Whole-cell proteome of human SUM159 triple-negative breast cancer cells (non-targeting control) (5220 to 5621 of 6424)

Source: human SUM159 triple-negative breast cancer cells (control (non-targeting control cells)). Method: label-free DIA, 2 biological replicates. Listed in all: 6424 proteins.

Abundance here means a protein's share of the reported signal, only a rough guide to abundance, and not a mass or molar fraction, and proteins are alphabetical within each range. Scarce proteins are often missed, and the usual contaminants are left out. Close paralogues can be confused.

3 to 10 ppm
- ABCC1
- ABCG2
- ACADS
- ACP6
- ACTMAP
- ADAM10
- ADAM17
- ADGRG2
- AFG1L
- AGGF1
- AGK
- AHCYL2
- AHDC1
- AK4
- AKNA
- ALMS1
- ALS2
- AMDHD2
- ANGEL2
- ANK2
- AR
- ARHGAP31
- ARHGEF40
- ARID5B
- ARL14EP
- ARL6
- ARMC10
- ASB6
- ASPM
- ASTE1
- ASXL1
- ATAD5
- ATG4C
- ATP11C
- ATRN
- ATXN7
- AZI2
- B3GLCT
- BCL2L13
- BCLAF3
- BICD1
- BICRAL
- BLTP3B
- BRCA2
- BRD9
- BRF1
- C15orf39
- C19orf47
- C9orf78
- CADPS2
- CAMK1
- CARNMT1
- CASKIN2
- CASP9
- CBR4
- CCND1
- CDC25C
- CDCA2
- CDCA3
- CDCA8
- CDH6
- CDK5RAP1
- CENPU
- CEP120
- CEP128
- CEP135
- CEP290
- CEP41
- CERS2
- CHFR
- CHM
- CHPF2
- CLK4
- CMIP
- CNNM3
- CNNM4
- COL4A2
- COQ9
- CORO1A
- CRAMP1
- CRELD1
- CROCC
- CRYL1
- CUEDC2
- CYLD
- DCAF11
- DCAF5
- DCP2
- DCTN6
- DENND1A
- DENND6A
- DHFR
- DHODH
- DHRSX
- DIAPH2
- DLGAP4
- DMD
- DMXL1
- DNAJC8
- DNM1
- DNMT3A
- DPH7
- DPP8
- DPY19L1
- DR1
- DSE
- DTNA
- DTWD2
- EIF1B
- EIF2AK3
- EIF4E2
- EME1
- ENTPD5
- ENTR1
- EPB41L4B
- EPHB4
- ERO1B
- ERVK3-1
- ESCO2
- FAAP100
- FAM111A
- FAM118B
- FAM193A
- FANCF
- FASTKD1
- FASTKD3
- FBRSL1
- FBXL19
- FBXO11
- FBXO42
- FGD1
- FHIP1B
- FNBP1
- FOXJ2
- FOXP4
- FPGS
- FSD1
- FSTL3
- FZR1
- GALNT10
- GALNT14
- GALNT5
- GARRE1
- GATB
- GBP2
- GID4
- GLCCI1
- GLI4
- GMIP
- GNA11
- GOSR1
- GPAM
- GPD2
- GPR107
- GPR108
- GSTT2/GSTT2B
- GTF2E2
- GTF2IRD1
- GTPBP8
- GUF1
- H1-0
- HEATR5A
- HELB
- HEMK2
- HERC3
- HES1
- HMBOX1
- HMG20A
- HPS4
- ICE2
- IGFBP7
- IL17RA
- ING2
- INPP4A
- IREB2
- ITGB1BP1
- ITGB3
- KANSL2
- KAT5
- KDM4B
- KDM5B
- KHDC4
- KIF13B
- KLC4
- KLF3
- KLHL11
- KLHL20
- LAMA5
- LARS2
- LIMK2
- LIMS3/LIMS4
- LIN54
- LONP2
- LPCAT4
- LRCH4
- LRIF1
- LRRC14
- LRRC42
- LZTR1
- MAN2B2
- MAN2C1
- MAPKBP1
- MARCHF7
- METTL26
- MGME1
- MGRN1
- Mgu
- MICU2
- MIER2
- MIF4GD
- MINK1
- MMADHC
- MOB3A
- MOSPD2
- MRPS21
- MRPS24
- MRPS34
- MRPS35
- MRTFA
- MTCL2
- MTERF4
- MTF2
- MVB12A
- MVK
- MYO1C
- NAA38
- NACC2
- NARF
- NAV3
- NEK4
- NEURL4
- NFE2L1
- NHEJ1
- NKIRAS2
- NKX2-5
- NME3
- NPAT
- NPTX2
- NT5DC3
- NUDT18
- OARD1
- OCIAD2
- ODF2
- OGFRL1
- OSBPL2
- OTUD5
- PAGE1
- PALB2
- PANX1
- PARP10
- PASK
- PCCA
- PCGF1
- PDE4DIP
- PGBD3
- PGS1
- PHF20
- PHF20L1
- PHLPP2
- PI4KB
- PIAS4
- PIGO
- PKP4
- PLEKHG4
- PLEKHM1
- PLEKHO2
- PLXNA2
- PNPLA6
- POLK
- PPP1R37
- PPP2R5B
- PRDM15
- PRKAB1
- PRORP
- PRR11
- PTPRG
- PTRH1
- PWWP2B
- QPCTL
- R3HDM2
- RAB10
- RAB29
- RAD51
- RAD51B
- RB1CC1
- RBL1
- RBM24/RBM38
- RBMS1
- REEP3
- RELB
- RHPN2
- RNASET2
- RNF146
- RNF168
- RNF34
- RPAP1
- RTN4IP1
- RTTN
- RUBCN
- RUFY3
- SAMD4A
- SBF2
- SCAI
- SCAMP1
- SCO1
- SEC61A1
- SEC62
- SENP5
- SEPTIN6
- SETD1B
- SFXN4
- SH2B1
- SH2D5
- SH3PXD2A
- SHFL
- SIRT5
- SIX4
- SLC1A3
- SLC25A1
- SLC25A10
- SLC25A13
- SLC5A3
- SLC7A2
- SLF2
- SLMAP
- SLX4
- SMCR8
- SMG9
- SMOC1
- SMURF2
- SOWAHC
- SP140L
- SPAG1
- SPATA2
- SPATA20
- SPATS2
- SPC24
- SPG11
- SPHK2
- SPOP
- SPTLC1
- STIM1
- STIM2
- STK26
- STYX
- SUPT7L
- SVIP
- SYDE1
- SYNM
- TATDN3
- TBC1D10A
- TBX18
- TDRD3
- TINF2
- TMEM209
- TOPORS
- TRAF7
- TRAPPC9
- TRIM26
- TRIM5
- TRMT61B
- TRPC4AP
- TSC2
- TTC19
- TUBGCP6
- TUFT1
- UBA7
- UBE2A
- UBE2J2
- USP22
- UTP11
- UXS1
- VAMP3
- VCAN
- VDR
- VRK2
- VSTM2L
- WBP4
- WDR35
- WDR7
- WEE1
- WWC2
- WWP2
- WWTR1
- YDJC
- ZBED3
- ZBED4
- ZBTB1
- ZBTB14
- ZBTB16
- ZC2HC1A
- ZC3H12A
- ZFY/ZFX
- ZHX2
- ZMYM1
- ZNF292
- ZNF507
- ZNF529
- ZNF581
- ZNF646
- ZNF771
- ZZEF1